## HNRNPLL, Heterogeneous nuclear ribonucleoprotein L-like, Homo sapiens (entries 1 to 260 of 782)

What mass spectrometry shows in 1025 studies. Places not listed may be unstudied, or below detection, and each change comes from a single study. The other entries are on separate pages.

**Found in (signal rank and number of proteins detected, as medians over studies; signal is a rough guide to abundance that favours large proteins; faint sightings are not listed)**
  Merkel cell carcinoma xenograft tumor (Homo sapiens with Mus musculus): no. 170 of 11000 (1 study)
  SNU-423 cells: no. 320 of 6600 (1 study)
  Hep3B2.1-7 cells: no. 400 of 6600 (1 study)
  head and neck squamous cell carcinoma tumor: no. 520 of 9200 (1 study)
  iPSC-derived neural cells: no. 720 of 8300 (1 study)
  iPSC-derived neuronal cells: no. 750 of 7600 (1 study)
  OPM-2 cells: no. 850 of 8100 (1 study)
  trophectoderm-like cells: no. 890 of 8600 (1 study)
  hESC-derived organoids: no. 820 of 7200 (1 study)
  MAST109 cells: no. 960 of 8700 (1 study)
  LP-1 cells: no. 930 of 8100 (1 study)
  iPSC-derived cardiac cells: no. 900 of 6800 (1 study)
  NCI-H929 cells: no. 1000 of 8500 (1 study)
  KCNR cells: no. 1000 of 8700 (1 study)
  Mast97 cells: no. 1100 of 8700 (1 study)
  pluripotent stem cell-derived neurons: no. 730 of 4100 (1 study)
  D283 Med cells: no. 1200 of 9600 (1 study)
  testis: no. 760 of 3900 (2 studies, 590 to 930)
  KM12L4a cells: no. 920 of 5600 (1 study)
  skin tumor: no. 990 of 6500 (1 study)
  neuroblastoma cells: no. 790 of 3800 (1 study)
  LS180 cells: no. 1400 of 11000 (1 study)
  medulloblastoma: no. 1200 of 7700 (2 studies, 920 to 1400)
  TIG-3 cells: no. 1100 of 6700 (1 study)
  neurons: no. 1000 of 5800 (1 study)
  DKFZ-BT40 cells: no. 1000 of 5600 (1 study)
  SK-N-BE(2) cells (Homo sapiens with Human alphaherpesvirus 3): no. 1000 of 5600 (1 study)
  1321N1 cells: no. 1400 of 11000 (1 study)
  telencephalic organoids: no. 1100 of 5900 (1 study)
  BE(2)-C cells: no. 1000 of 5400 (2 studies, 580 to 1500)
  double-positive cells: no. 1100 of 5800 (1 study)
  JJN-3 cells: no. 1300 of 8400 (1 study)
  cortical organoids: no. 980 of 4900 (4 studies, 870 to 1500)
  NB4 cells: no. 990 of 4900 (2 studies, 730 to 1200)
  NCI-H1568 cells: no. 1200 of 7200 (1 study)
  SH-SY5Y cells: no. 1200 of 7100 (15 studies, middle half 1000 to 1600)
  OV81.2 cells: no. 1200 of 7200 (1 study)
  iPSC-derived neurons: no. 1200 of 6800 (6 studies, 810 to 2000)
  tonsil: no. 680 of 2200 (1 study)
  lentoid bodies: no. 1400 of 8700 (1 study)
  fibroblasts (Homo sapiens with Human betaherpesvirus 5): no. 1200 of 6900 (1 study)
  medulloblastoma tumor: no. 1400 of 8300 (1 study)
  HFFF-TERT fibroblasts (Homo sapiens with human cytomegalovirus): no. 1200 of 5800 (1 study)
  cerebral organoids: no. 1200 of 5700 (8 studies, middle half 1100 to 1600)
  thyroid: no. 730 of 2200 (1 study)
  embryoid bodies: no. 1300 of 7200 (1 study)
  neural stem cells: no. 1400 of 8400 (2 studies)
  dentate gyrus: no. 1100 of 4900 (1 study)
  fibroblasts (Homo sapiens with human cytomegalovirus): no. 1300 of 6600 (1 study)
  TT cells: no. 1400 of 8100 (1 study)
  VCaP cells: no. 1300 of 6300 (2 studies, 1200 to 1400)
  1411H cells: no. 730 of 2100 (1 study)
  K029A cells: no. 1300 of 6600 (1 study)
  memory T cells: no. 1200 of 5500 (1 study)
  iPSC-derived myoblasts: no. 1200 of 5700 (1 study)
  SK-N-SH cells: no. 950 of 3300 (1 study)
  NT2-D1 cells: no. 1200 of 4800 (1 study)
  articular chondrocytes: no. 1400 of 7200 (1 study)
  SK-N-SH cells (Homo sapiens with Japanese encephalitis virus): no. 950 of 3200 (1 study)
  lymphoma cell lines: no. 1600 of 9100 (1 study)
  SK-N-SH cells (Homo sapiens with West Nile virus): no. 960 of 3200 (1 study)
  endothelial cells: no. 1100 of 4300 (1 study)
  HCCLM3 cells: no. 1300 of 5800 (1 study)
  SU.86.86 cells: no. 1500 of 7900 (1 study)
  OV231 cells: no. 1500 of 7200 (1 study)
  A549 cells (Homo sapiens with Severe acute respiratory syndrome coronavirus 2): no. 1200 of 4500 (3 studies, 970 to 1700)
  neural progenitor cells: no. 1400 of 6500 (4 studies, 890 to 2100)
  hTERT RPE-1 cells: no. 1500 of 7100 (3 studies, 1100 to 1800)
  Panc-1 cells: no. 1400 of 6200 (6 studies, 780 to 1900)
  breast cell lines: no. 850 of 2300 (1 study)
  RD cells (Homo sapiens with Enterovirus A71): no. 900 of 2600 (1 study)
  A549 cells (Homo sapiens with Human adenovirus C serotype 5): no. 1300 of 5600 (1 study)
  MNT-1 cells: no. 1400 of 5800 (2 studies, 750 to 2000)
  GAMG cells: no. 1500 of 7000 (2 studies, 1400 to 1600)
  DKFZ-BT66 cells: no. 1400 of 5700 (1 study)
  differentiated neural progenitor cells: no. 1400 of 5900 (1 study)
  SNU-C5 cells (Homo sapiens with Escherichia coli): no. 1700 of 9100 (1 study)
  EOL-1 cells: no. 1400 of 5900 (1 study)
  cultured cancer cells: no. 1600 of 8300 (1 study)
  NB1 cells: no. 1700 of 8300 (2 studies, 1400 to 1900)
  retinal pigment epithelium: no. 1500 of 7100 (1 study)
  WaGa cells (Homo sapiens with Merkel cell polyomavirus): no. 1200 of 4200 (1 study)
  iPSC-derived retinal pigment epithelium: no. 1600 of 7600 (1 study)
  AC16 cells: no. 1500 of 6500 (2 studies, 1100 to 1800)
  soleus muscle: no. 1400 of 5800 (1 study)
  HLE-B3 cells: no. 1200 of 4600 (1 study)
  low-density neutrophils: no. 1000 of 3200 (1 study)
  LM3 cells: no. 1300 of 5300 (1 study)
  iPS cells: no. 1100 of 3400 (5 studies, 820 to 1900)
  H9 embryonic stem cells: no. 1200 of 4600 (1 study)
  iPSC-derived astrocytes: no. 1500 of 6800 (4 studies, 1500 to 3700)
  MEL202 R625G-DEG cells: no. 1700 of 7900 (1 study)
  pluripotent stem cells: no. 1400 of 5600 (1 study)
  kidney organoids: no. 1200 of 3800 (2 studies, 900 to 1400)
  KMS-34 cells: no. 1300 of 4700 (1 study)
  MOLM-13 cells: no. 1400 of 5800 (3 studies, 1300 to 1800)
  KARPAS-45 cells: no. 1100 of 3400 (1 study)
  embryonic stem cells: no. 1600 of 7100 (6 studies, 900 to 2200)
  A673 cells: no. 1400 of 5900 (2 studies, 1200 to 1700)
  cancer cell lines: no. 1600 of 6900 (2 studies, 1400 to 1700)
  MIA PaCa-2 cells: no. 1400 of 5600 (10 studies, middle half 1200 to 2000)
  KM12 cells: no. 1400 of 5500 (2 studies, 1300 to 1500)
  stem cell-derived cerebral organoids: no. 1400 of 5600 (1 study)
  PLB-985 cells: no. 1500 of 5900 (1 study)
  293T cells (Homo sapiens with Severe acute respiratory syndrome coronavirus 2): no. 1700 of 7600 (1 study)
  cultured breast cell line: no. 1600 of 6900 (1 study)
  LM2 cells: no. 1600 of 7400 (1 study)
  SiHa cells (Homo sapiens with Human papillomavirus type 16): no. 1200 of 3900 (1 study)
  iPSC-derived cardiomyocytes: no. 1500 of 6000 (7 studies, 1400 to 2900)
  MOLT-4 cells: no. 1400 of 5600 (2 studies)
  KYSE-270 cells: no. 1800 of 8300 (1 study)
  NCI-H292 cells: no. 1500 of 6000 (1 study)
  NCI-H23 cells: no. 1400 of 5400 (2 studies, 1200 to 1700)
  SW480 and SW620 cells: no. 1200 of 3700 (1 study)
  SK-N-BE(2) cells: no. 1600 of 6600 (2 studies, 990 to 2200)
  K562 cells: no. 1500 of 6000 (22 studies, middle half 1100 to 1800)
  SEM cells: no. 1800 of 8100 (1 study)
  osteosarcoma cells: no. 1700 of 7100 (1 study)
  prostate: no. 1400 of 4700 (2 studies, 900 to 1800)
  midbrain organoids: no. 1300 of 4400 (2 studies, 1100 to 1600)
  SW480 cells: no. 1600 of 6700 (8 studies, middle half 1500 to 1900)
  ovarian clear cell carcinoma cells: no. 1600 of 6100 (1 study)
  SNU-C5 cells: no. 1800 of 8000 (1 study)
  patient-derived glioblastoma cells: no. 1300 of 4100 (1 study)
  glioma stem cells: no. 1700 of 7000 (3 studies, 1100 to 2400)
  MOLT-16 cells: no. 1200 of 3400 (1 study)
  cervical squamous cell carcinoma cells: no. 1600 of 6300 (1 study)
  GP2d cells: no. 1600 of 6200 (1 study)
  H1299 cells: no. 1800 of 7300 (3 studies, 1600 to 4900)
  adrenal gland: no. 1600 of 6300 (3 studies, 1200 to 3200)
  CD34+ hematopoietic stem/progenitor cells: no. 1700 of 7000 (1 study)
  iPSC-derived cortical neurons: no. 1500 of 5500 (2 studies, 1100 to 1900)
  induced pluripotent stem cells: no. 1800 of 7300 (17 studies, middle half 1200 to 1900)
  endometrium: no. 1300 of 4000 (1 study)
  SW620 cells: no. 1700 of 6700 (4 studies, 1500 to 1900)
  T-ALL cells: no. 1500 of 4800 (2 studies, 1100 to 1800)
  MKL-1 cells (Homo sapiens with Merkel cell polyomavirus): no. 1300 of 3900 (1 study)
  blood neutrophils: no. 1300 of 4000 (6 studies, 660 to 2000)
  SKM-1 cells: no. 1600 of 6000 (1 study)
  cortical plate: no. 1100 of 2600 (1 study)
  SET-2 cells: no. 1600 of 5900 (1 study)
  CCRF-CEM cells: no. 1300 of 3600 (1 study)
  Ewing sarcoma xenograft tumors (Homo sapiens with Mus musculus): no. 1600 of 5600 (1 study)
  PEER cells: no. 1200 of 3400 (1 study)
  ovarian tumor: no. 1800 of 7300 (3 studies, 1700 to 2500)
  glioblastoma cells: no. 1600 of 5400 (4 studies, 1400 to 3000)
  MM6 cells: no. 1600 of 5900 (1 study)
  SK-N-SH cells (Homo sapiens with Severe acute respiratory syndrome coronavirus 2): no. 1500 of 4600 (1 study)
  induced neurons: no. 1600 of 5900 (5 studies, 1400 to 2100)
  BT40 cells: no. 1500 of 4600 (1 study)
  NBL-S cells: no. 1300 of 3900 (1 study)
  iPSC-derived midbrain dopaminergic neurons: no. 1800 of 6800 (2 studies, 1100 to 2400)
  KM12C cells: no. 1800 of 6800 (1 study)
  WM239A cells: no. 1800 of 7200 (1 study)
  Ewing sarcoma cells: no. 1800 of 7300 (1 study)
  1BR3-hTERT cells: no. 1900 of 7400 (1 study)
  MCF7 and T47D cells: no. 1900 of 7400 (1 study)
  LS1034 cells: no. 1900 of 7900 (1 study)
  colorectal cancer organoids: no. 1700 of 6200 (3 studies, 800 to 2200)
  fibroblasts: no. 1800 of 7000 (4 studies, 1400 to 3400)
  HPAC cells: no. 1700 of 6100 (1 study)
  451Lu cells: no. 1400 of 4000 (1 study)
  PSN1 cells: no. 2100 of 8900 (1 study)
  OVCAR-3 cells: no. 2000 of 8700 (2 studies, 1800 to 2300)
  DLD-1 cells: no. 1400 of 3800 (9 studies, middle half 1300 to 1800)
  HEK293T cells (Homo sapiens with Severe acute respiratory syndrome coronavirus 2): no. 1600 of 5200 (1 study)
  HFF-1 cells: no. 1600 of 5400 (3 studies, 1200 to 2500)
  A2780 cells: no. 1700 of 6100 (4 studies, 760 to 2600)
  MD55A3 cells: no. 2000 of 7700 (1 study)
  NCI-H660 cells: no. 2200 of 9500 (1 study)
  PeTa cells: no. 1400 of 3700 (1 study)
  A549 cells (Homo sapiens with Influenza A virus): no. 1900 of 7100 (4 studies, 1300 to 2300)
  glioblastoma primary cells: no. 1300 of 3200 (1 study)
  HFF-1 cells (Homo sapiens with Monkeypox virus): no. 1300 of 3000 (1 study)
  293T cells: no. 1700 of 5400 (2 studies, 1600 to 1700)
  RD cells: no. 2000 of 7700 (2 studies, 1700 to 2300)
  2102Ep cells: no. 1300 of 3200 (1 study)
  Mono-Mac-6 cells: no. 1800 of 6000 (1 study)
  placenta: no. 1200 of 2500 (1 study)
  BJ-5ta cells: no. 1800 of 6400 (1 study)
  mesangial cells: no. 1900 of 6800 (1 study)
  KM12SM cells: no. 1900 of 6700 (1 study)
  SK-MEL-239 cells: no. 1600 of 4700 (1 study)
  PL-21 cells: no. 1800 of 5700 (1 study)
  HL-60 cells: no. 1700 of 5300 (5 studies, 550 to 2000)
  COR-L24 cells: no. 2100 of 8500 (1 study)
  CHLA-266 cells: no. 1200 of 2700 (1 study)
  iPSC-derived cardioids: no. 1600 of 4600 (1 study)
  HEL92.1.7 cells: no. 1800 of 5800 (1 study)
  HepAD38 cells: no. 1600 of 4400 (1 study)
  THP-1 macrophages: no. 1700 of 5500 (7 studies, 1200 to 3100)
  LUHMES cells: no. 1600 of 4700 (2 studies, 740 to 2500)
  MV4-11 cells: no. 1900 of 6300 (6 studies, 1500 to 3800)
  coronary artery endothelial cells: no. 1600 of 4700 (3 studies, 910 to 1800)
  urothelial cells: no. 2100 of 7500 (1 study)
  RKO cells: no. 1800 of 5900 (7 studies, 1400 to 2800)
  aortic endothelial cells: no. 1900 of 6100 (2 studies, 1100 to 2600)
  HFFF2 cells: no. 1900 of 6700 (1 study)
  OMM2.3 cells: no. 1400 of 3300 (1 study)
  bone marrow mesenchymal stem cells: no. 2000 of 7100 (1 study)
  ventricular zone: no. 1200 of 2600 (1 study)
  P12-ICHIKAWA cells: no. 1400 of 3300 (1 study)
  HFFF-TERT fibroblasts (Homo sapiens with Human betaherpesvirus 5): no. 2000 of 7000 (2 studies, 1600 to 2400)
  SCaBER cells: no. 1800 of 5400 (1 study)
  H4 cells: no. 1700 of 5100 (1 study)
  EBC-1 cells: no. 2000 of 7100 (1 study)
  synovial membrane: no. 2000 of 7000 (1 study)
  A375R cells: no. 1800 of 5600 (1 study)
  renal proximal tubular epithelial cells: no. 2100 of 7500 (1 study)
  Caco-2 cells: no. 1800 of 5700 (4 studies, 710 to 4400)
  C3A cells: no. 1400 of 3400 (1 study)
  gastric cancer cell lines: no. 2100 of 7500 (1 study)
  A549 cells: no. 1900 of 6300 (26 studies, middle half 1600 to 2300)
  ALL-SIL cells: no. 1400 of 3300 (1 study)
  vertebra bone marrow: no. 1800 of 5400 (1 study)
  LGG275 astrocytoma cells: no. 1800 of 5300 (1 study)
  urothelial cells (Homo sapiens with BK polyomavirus): no. 2100 of 7500 (1 study)
  SU-DIPGXIII cells: no. 1300 of 2600 (1 study)
  pelvis bone marrow: no. 1800 of 5500 (1 study)
  SKOV3-IP1 cells: no. 1900 of 6300 (1 study)
  Huh7 cells (Homo sapiens with Severe acute respiratory syndrome coronavirus 2): no. 1900 of 5900 (2 studies, 1800 to 1900)
  SK-MEL-28 cells: no. 2100 of 7000 (2 studies, 1900 to 2200)
  LOUCY cells: no. 1500 of 3600 (1 study)
  A549-ACE2 cells: no. 1900 of 5700 (3 studies, 1600 to 2300)
  brain organoids (Homo sapiens with Oropouche virus): no. 1800 of 5200 (1 study)
  A549-hACE2 cells (Homo sapiens with Severe acute respiratory syndrome coronavirus 2): no. 2000 of 6700 (1 study)
  iPSC-derived podocytes: no. 1400 of 3400 (1 study)
  giant cell tumor of bone cells: no. 2100 of 7000 (1 study)
  HFFF2 cells (Homo sapiens with Human betaherpesvirus 5): no. 2000 of 6800 (1 study)
  HSB-2 cells: no. 1400 of 3300 (1 study)
  neural stem cell spheroids: no. 1300 of 2600 (1 study)
  A549-hACE2 cells: no. 2000 of 6700 (1 study)
  melanoma: no. 2100 of 7400 (2 studies, 2100 to 2200)
  A549 cells (Homo sapiens with Simian adenovirus Y25 with Severe acute respiratory syndrome coronavirus 2): no. 2000 of 6400 (1 study)
  U-87 MG cells: no. 2200 of 7900 (2 studies, 2000 to 2400)
  HCT116 cells: no. 1800 of 5400 (32 studies, middle half 1600 to 2400)
  CD4+ T cells: no. 2200 of 7700 (3 studies, 930 to 3300)
  neutrophils: no. 1600 of 3900 (2 studies, 1400 to 1700)
  A549-ACE2 cells (Homo sapiens with Severe acute respiratory syndrome coronavirus 2): no. 1900 of 5700 (3 studies, 1700 to 2200)
  fibroblasts (Homo sapiens with Murine respirovirus): no. 2100 of 7300 (1 study)
  H441 cells: no. 2200 of 7700 (2 studies)
  HepG2 cells: no. 2000 of 6000 (20 studies, middle half 1600 to 2200)
  internal thoracic artery endothelial cells: no. 1400 of 3000 (1 study)
  enteroids: no. 2000 of 6300 (1 study)
  HMy2.C1R cells: no. 2200 of 7700 (1 study)
  PC-3 and PC-3M cells: no. 1300 of 2600 (1 study)
  cancer-associated fibroblasts: no. 2100 of 6700 (2 studies, 1800 to 2400)
  renal proximal tubular epithelial cells (Homo sapiens with BK polyomavirus): no. 2200 of 7500 (1 study)
  MCF7-TR cells: no. 1400 of 3100 (1 study)
  activated CD4+ T cells: no. 1500 of 3400 (1 study)
  mobilized peripheral blood CD34+ cells: no. 2300 of 8300 (1 study)
  HEK293 cells: no. 2100 of 6600 (39 studies, middle half 1700 to 2600)
  NCI-H1650 cells: no. 1500 of 3300 (1 study)
  Caco-2 cells (Homo sapiens with Severe acute respiratory syndrome coronavirus 2): no. 1800 of 5100 (4 studies, 1100 to 2300)
  HaCaT cells (Homo sapiens with Human alphaherpesvirus 1): no. 1900 of 5800 (1 study)
  SIG-M5 cells: no. 2000 of 5800 (1 study)
  frontal lobe: no. 1400 of 3000 (1 study)
  cartilage chondrocytes: no. 1400 of 3100 (1 study)
  RPMI-8226 cells: no. 2000 of 6200 (2 studies, 1600 to 2400)
  NCI-H838 cells: no. 1400 of 3100 (1 study)